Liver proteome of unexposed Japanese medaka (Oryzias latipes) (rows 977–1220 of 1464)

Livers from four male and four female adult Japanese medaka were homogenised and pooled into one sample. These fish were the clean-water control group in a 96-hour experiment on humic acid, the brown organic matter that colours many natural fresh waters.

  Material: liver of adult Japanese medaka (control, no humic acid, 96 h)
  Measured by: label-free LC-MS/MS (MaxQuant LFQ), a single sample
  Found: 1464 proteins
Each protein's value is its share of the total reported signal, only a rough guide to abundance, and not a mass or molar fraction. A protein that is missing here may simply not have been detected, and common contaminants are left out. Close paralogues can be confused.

  psmc5 – AAA domain-containing protein [72 ppm]
  bccip – Protein BCCIP homolog [72 ppm]
  LOC101166180 – PlsC domain-containing protein [72 ppm]
  cmas – N-acylneuraminate cytidylyltransferase [72 ppm]
  add1 – Aldolase_II domain-containing protein [72 ppm]
  LOC101156051 – Cytochrome P450, family 27, subfamily A, polypeptide 1, gene 3 [71 ppm]
  H2LVA8 – Epiplakin 1 [71 ppm]
  LOC101170993 – Cytochrome c oxidase polypeptide Va [70 ppm]
  nsdhl – 3Beta_HSD domain-containing protein [70 ppm]
  dera – 2-deoxy-D-ribose 5-phosphate aldolase [70 ppm]
  LOC101168626 – GOLD domain-containing protein [70 ppm]
  stx7 – t-SNARE coiled-coil homology domain-containing protein [70 ppm]
  DDAH1 – Dimethylargininase [70 ppm]
  rer1 – Protein RER1 [69 ppm]
  LOC101170433 – Coronin [69 ppm]
  napa – N-ethylmaleimide-sensitive factor attachment protein, alpha b [69 ppm]
  A0A3B3HFA6 – NACHT domain-containing protein [69 ppm]
  cotl1 – ADF-H domain-containing protein [69 ppm]
  rtn1 – Reticulon [68 ppm]
  LOC101171113 – Alpha-1,4 glucan phosphorylase [68 ppm]
  A0A3B3HFP2 – Thymosin beta [68 ppm]
  ncln – Peptidase_M28 domain-containing protein [68 ppm]
  LOC101156915 – Protein 4.1 [68 ppm]
  hadh – Hydroxyacyl-coenzyme A dehydrogenase, mitochondrial [68 ppm]
  actr2 – Actin-related protein 2 [68 ppm]
  psmc2 – 26S proteasome AAA-ATPase subunit RPT1 [67 ppm]
  srm – PABS domain-containing protein [67 ppm]
  ndufa10 – NADH dehydrogenase [ubiquinone] 1 alpha subcomplex subunit 10, mitochondrial [67 ppm]
  gchfr – GTP cyclohydrolase 1 feedback regulatory protein [67 ppm]
  cyp1a1 – Cytochrome P450 1A1 [67 ppm]
  col6a1 – Uncharacterized protein [67 ppm]
  H2LI96 – Nucleoside-diphosphate kinase [67 ppm]
  cars1 – Cysteinyl-tRNA synthetase [67 ppm]
  ktn1 – Rib_recp_KP_reg domain-containing protein [66 ppm]
  cand1 – TIP120 domain-containing protein [66 ppm]
  col6a3 – Collagen type VI alpha 3 chain [66 ppm]
  LOC101156256 – SERPIN domain-containing protein [66 ppm]
  psmd6 – 26S proteasome non-ATPase regulatory subunit 6 [66 ppm]
  vps29 – Vacuolar protein sorting-associated protein 29 [66 ppm]
  LOC101162206 – Thymopoietin b [65 ppm]
  mmut – Methylmalonyl-CoA isomerase [65 ppm]
  COL6A6 – Collagen type VI alpha 6 chain [65 ppm]
  PPP1R1B – Protein phosphatase 1 regulatory subunit 1B [64 ppm]
  LOC101160308 – SERPIN domain-containing protein [64 ppm]
  tbca – Tubulin-specific chaperone A [64 ppm]
  dpp3 – Dipeptidyl peptidase 3 [64 ppm]
  pdhb – Pyruvate dehydrogenase E1 component subunit beta [64 ppm]
  LOC101172355 – Protein kinase C [64 ppm]
  gldc – Glycine cleavage system P protein [64 ppm]
  LOC101170081 – Brain abundant, membrane attached signal protein 1 [64 ppm]
  pcyt2 – ethanolamine-phosphate cytidylyltransferase [64 ppm]
  LOC101157726 – Flotillin [63 ppm]
  LOC101158941 – ADP-ribosylation factor 5 [63 ppm]
  Q9PVU6 – Hemoglobin embryonic subunit alpha [63 ppm]
  LOC101155717 – Septin-7 [63 ppm]
  LOC101161821 – von Willebrand factor A domain-containing protein 5A-like [63 ppm]
  A0A3B3H9Y5 – RNAse_Pc domain-containing protein [62 ppm]
  fkbp4 – Peptidylprolyl isomerase [62 ppm]
  ndufs6 – NADH dehydrogenase [ubiquinone] iron-sulfur protein 6, mitochondrial [62 ppm]
  LOC101158999 – Cystathionine beta-synthase [62 ppm]
  msrb2 – Peptide-methionine (R)-S-oxide reductase [62 ppm]
  tpmt – Thiopurine S-methyltransferase [62 ppm]
  srp54 – Signal recognition particle 54 kDa protein [62 ppm]
  LOC101169416 – Cytochrome P450, family 2, subfamily X, polypeptide 9 [62 ppm]
  pfdn2 – Uncharacterized protein [61 ppm]
  ccdc47 – Coiled-coil domain-containing protein 47 [61 ppm]
  eif2s2 – eIF2B_5 domain-containing protein [61 ppm]
  LOC101170450 – Macro domain-containing protein [61 ppm]
  dpp7 – Uncharacterized protein [61 ppm]
  sec63 – J domain-containing protein [60 ppm]
  LOC101164400 – Cell division control protein 42 homolog [60 ppm]
  sfpq – Splicing factor proline/glutamine-rich [60 ppm]
  LOC101160851 – WD_REPEATS_REGION domain-containing protein [60 ppm]
  LOC101160253 – Transket_pyr domain-containing protein [60 ppm]
  LOC101157887 – Sushi domain-containing protein [60 ppm]
  HSD17B7 – 3-keto-steroid reductase [59 ppm]
  LOC101169850 – Thioredoxin-disulfide reductase [59 ppm]
  nccrp1 – FBA domain-containing protein [59 ppm]
  psmd8 – 26S proteasome non-ATPase regulatory subunit 8 [59 ppm]
  mgst3 – Glutathione S-transferase 3, mitochondrial [59 ppm]
  uchl3 – Ubiquitin carboxyl-terminal hydrolase [59 ppm]
  urad – Parahox neighbor [59 ppm]
  s100a14 – S_100 domain-containing protein [59 ppm]
  LOC101164404 – Fam20C domain-containing protein [59 ppm]
  LOC101174431 – Small monomeric GTPase [59 ppm]
  mapre1 – Microtubule-associated protein RP/EB family member 1 [59 ppm]
  eif6 – Eukaryotic translation initiation factor 6 [58 ppm]
  snx5 – PX domain-containing protein [58 ppm]
  gmfb – ADF-H domain-containing protein [58 ppm]
  HINT1 – HIT domain-containing protein [58 ppm]
  ndufb9 – Complex I-B22 [58 ppm]
  LOC101172398 – ELAV-like protein [58 ppm]
  rab10 – small monomeric GTPase [58 ppm]
  LOC101155175 – C2H2-type domain-containing protein [58 ppm]
  LOC101169203 – IF rod domain-containing protein [58 ppm]
  ndufb4 – Complex I-B15 [58 ppm]
  LOC101168982 – Cytochrome c oxidase subunit [57 ppm]
  rbp4 – Lipocln_cytosolic_FA-bd_dom domain-containing protein [57 ppm]
  hibch – 3-hydroxyisobutyryl-CoA hydrolase, mitochondrial [57 ppm]
  tm9sf2 – Transmembrane 9 superfamily member [57 ppm]
  LOC101164703 – Programmed cell death protein 4 [57 ppm]
  LOC101167611 – Protein mago nashi homolog [57 ppm]
  LOC101164577 – Cytochrome c oxidase subunit 7A1, mitochondrial [57 ppm]
  sf3b1 – SF3b1 domain-containing protein [57 ppm]
  dlat – Acetyltransferase component of pyruvate dehydrogenase complex [57 ppm]
  A0A3B3HUI9 – Spectrin alpha, non-erythrocytic 1 [57 ppm]
  DDX5 – RNA helicase [57 ppm]
  txnl1 – Thioredoxin-like 1 [57 ppm]
  RPL38 – 60S ribosomal protein L38 [57 ppm]
  hnrnpu – Heterogeneous nuclear ribonucleoprotein U [56 ppm]
  LOC101175628 – Complex I-23kD [56 ppm]
  LOC101174147 – ATPase H+ transporting V1 subunit E1b [56 ppm]
  LOC101163739 – Chitinase [56 ppm]
  gss – Glutathione synthetase [56 ppm]
  cyp3a – Cytochrome P450 3A [56 ppm]
  katnal2 – AAA domain-containing protein [56 ppm]
  slc37a4 – MFS domain-containing protein [56 ppm]
  GMPR – GMP reductase [56 ppm]
  pts – 6-pyruvoyl tetrahydrobiopterin synthase [55 ppm]
  LOC101169045 – Si:ch211-153b23.5 [55 ppm]
  STT3B – Dolichyl-diphosphooligosaccharide--protein glycotransferase [55 ppm]
  usp14 – Ubiquitin carboxyl-terminal hydrolase [55 ppm]
  PPP1R3G – CBM21 domain-containing protein [55 ppm]
  agps – Alkylglycerone-phosphate synthase [55 ppm]
  srpra – SRP54 domain-containing protein [55 ppm]
  LOC101162553 – Collagen alpha-2(VI) chain [54 ppm]
  LOC101175535 – Tr-type G domain-containing protein [54 ppm]
  tpr – Nucleoprotein TPR [54 ppm]
  pxmp2 – Peroxisomal membrane protein 2 [54 ppm]
  LOC101164721 – Creatine kinase [54 ppm]
  LOC101174096 – MSP domain-containing protein [54 ppm]
  snx4 – PX domain-containing protein [54 ppm]
  LOC101169072 – Cytochrome c oxidase subunit [54 ppm]
  ndufs5 – Complex I-15 kDa [53 ppm]
  vbp1 – Prefoldin subunit 3 [53 ppm]
  ALDH18A1 – Delta-1-pyrroline-5-carboxylate synthase [53 ppm]
  eif3j – Eukaryotic translation initiation factor 3 subunit J [53 ppm]
  NDUFA13 – Complex I-B16.6 [53 ppm]
  cfp – Uncharacterized protein [53 ppm]
  H2MSC4 – Filamin B [53 ppm]
  LOC101164733 – Serine/arginine-rich splicing factor 9 [53 ppm]
  LOC101175099 – 14_3_3 domain-containing protein [53 ppm]
  ndufa7 – Complex I-B14.5a [53 ppm]
  LOC101157209 – Mitochondrial-processing peptidase subunit beta [53 ppm]
  LOC101171575 – Aldo_ket_red domain-containing protein [53 ppm]
  ciapin1 – Anamorsin [52 ppm]
  SPTBN1 – Spectrin beta chain [52 ppm]
  GCDH – Uncharacterized protein [52 ppm]
  LOC101173361 – UDP-glucuronosyltransferase [52 ppm]
  hnrnpr – Heterogeneous nuclear ribonucleoprotein R [52 ppm]
  LOC101175395 – DnaJ homolog subfamily A member 2 [52 ppm]
  LOC101169128 – RNA binding motif protein 4.3 [52 ppm]
  emilin1 – Elastin microfibril interfacer 1b [52 ppm]
  srp19 – Uncharacterized protein [52 ppm]
  gpd1 – Glycerol-3-phosphate dehydrogenase [52 ppm]
  tma7 – Coiled-coil domain-containing protein 72 [51 ppm]
  LOC101163714 – Lysozyme g [51 ppm]
  ero1b – Endoplasmic reticulum oxidoreductase 1 beta [51 ppm]
  LOC105353580 – FA_desaturase domain-containing protein [51 ppm]
  snap23 – Synaptosomal-associated protein [51 ppm]
  vamp2 – Vesicle-associated membrane protein 3 (cellubrevin) [51 ppm]
  tln1 – Talin 1 [51 ppm]
  gmppa – NTP_transferase domain-containing protein [51 ppm]
  A0A3B3I1L3 – Uncharacterized protein [51 ppm]
  edf1 – HTH cro/C1-type domain-containing protein [51 ppm]
  tufm – Elongation factor Tu [50 ppm]
  nap1l1 – Uncharacterized protein [50 ppm]
  gnai1 – Guanine nucleotide-binding protein G(i) subunit alpha-1 [50 ppm]
  sel1l – Fibronectin type-II domain-containing protein [50 ppm]
  LOC101162462 – Dynein light chain [50 ppm]
  QPRT – Nicotinate-nucleotide pyrophosphorylase [carboxylating] [50 ppm]
  pafah1b3 – SGNH_hydro domain-containing protein [50 ppm]
  LOC101160884 – Hydroxysteroid (17-beta) dehydrogenase 12b [50 ppm]
  DYNC1I2 – WD_REPEATS_REGION domain-containing protein [49 ppm]
  usp7 – Ubiquitin carboxyl-terminal hydrolase 7 [49 ppm]
  aimp2 – Thioredoxin_16 domain-containing protein [49 ppm]
  LOC101169363 – CSD domain-containing protein [49 ppm]
  arvcf – ARVCF delta catenin family member b [49 ppm]
  LOC101162944 – Rho-related GTP-binding protein RhoG [48 ppm]
  LOC101155873 – Acetyl-CoA carboxylase [48 ppm]
  txndc12 – Thioredoxin domain-containing protein 12 [48 ppm]
  capg – Macrophage-capping protein [48 ppm]
  LOC101171031 – small monomeric GTPase [48 ppm]
  olklklp – Kallikrein like protein [48 ppm]
  LOC101166394 – Complex III subunit 8 [48 ppm]
  fam120c – Family with sequence similarity 120 member C [47 ppm]
  hyi – Putative hydroxypyruvate isomerase [47 ppm]
  snx6 – Sorting nexin [47 ppm]
  LOC101170773 – Oxysterol-binding protein [47 ppm]
  LOC101156814 – Cytochrome b5 heme-binding domain-containing protein [47 ppm]
  LOC101166148 – RNA helicase [47 ppm]
  LOC101158114 – PHB domain-containing protein [47 ppm]
  eif5b – Tr-type G domain-containing protein [47 ppm]
  api5 – Uncharacterized protein [46 ppm]
  npepl1 – CYTOSOL_AP domain-containing protein [46 ppm]
  sarnp – SAP domain-containing protein [46 ppm]
  dbnl – Drebrin-like b [46 ppm]
  pdcd6ip – BRO1 domain-containing protein [46 ppm]
  copz1 – Coatomer subunit zeta [45 ppm]
  mccc2 – Methylcrotonoyl-CoA carboxylase beta chain, mitochondrial [45 ppm]
  pacsin2 – Uncharacterized protein [45 ppm]
  LOC101160037 – Elastin microfibril interfacer 1a [45 ppm]
  snx9 – Sorting nexin [45 ppm]
  hebp3 – Heme-binding protein 3 [45 ppm]
  LOC101162128 – Interferon-induced GTP-binding protein Mx [45 ppm]
  LOC101167738 – PDZ GRASP-type domain-containing protein [45 ppm]
  cdv3 – Uncharacterized protein [44 ppm]
  prxl2b – Uncharacterized protein [44 ppm]
  gorasp1 – Golgi reassembly stacking protein 1a [44 ppm]
  rad23a – UV excision repair protein RAD23 [44 ppm]
  gcat – Aminotran_1_2 domain-containing protein [44 ppm]
  DYNC1H1 – Dynein, cytoplasmic 1, heavy chain 1 [44 ppm]
  adi1 – 1,2-dihydroxy-3-keto-5-methylthiopentene dioxygenase [44 ppm]
  LOC101164596 – ENTH domain-containing protein [43 ppm]
  tkfc – ATP-dependent dihydroxyacetone kinase [43 ppm]
  LOC101157407 – Retinol dehydrogenase 1 [43 ppm]
  ndufs2 – Complex I-49kD [43 ppm]
  vkorc1 – Vitamin-K-epoxide reductase (warfarin-sensitive) [43 ppm]
  H2M705 – TAF15 RNA polymerase II, TATA box binding protein (TBP)-associated factor [43 ppm]
  LOC101155960 – Kinesin-like protein [43 ppm]
  si:ch73-234b20.5 – Si:ch73-234b20.5 [43 ppm]
  LOC101158844 – Eukaryotic translation elongation factor 1 delta b (guanine nucleotide exchange protein) [43 ppm]
  hp1bp3 – Heterochromatin protein 1-binding protein 3 [43 ppm]
  ldhd – FAD-binding PCMH-type domain-containing protein [42 ppm]
  LOC101167055 – Apple domain-containing protein [42 ppm]
  LOC101175315 – ethanolamine kinase [42 ppm]
  A0A3B3H6T3 – Uncharacterized protein [42 ppm]
  NAA15 – Uncharacterized protein [42 ppm]
  alad – Delta-aminolevulinic acid dehydratase [42 ppm]
  LOC101158607 – Uncharacterized protein [41 ppm]
  LOC101165157 – Cytochrome b-c1 complex subunit 7 [41 ppm]
  fam210b – DUF1279 domain-containing protein [41 ppm]
  CYP51A1 – Lanosterol 14-alpha demethylase [41 ppm]
  LOC101174976 – Heme oxygenase [41 ppm]
  hoga1 – 4-hydroxy-2-oxoglutarate aldolase, mitochondrial [41 ppm]
  adprh – Uncharacterized protein [41 ppm]
  LOC101155811 – Serine/threonine-protein phosphatase [41 ppm]
  stxbp3 – Syntaxin binding protein 3 [41 ppm]
  LOC101168958 – Cathepsin D [41 ppm]
  psmb3 – Proteasome subunit beta [41 ppm]
  sigmar1 – Sigma 1-type opioid receptor [41 ppm]
  npc1 – SSD domain-containing protein [40 ppm]
  SRSF3 – Serine and arginine rich splicing factor 3a [40 ppm]
  rbmx – RRM domain-containing protein [40 ppm]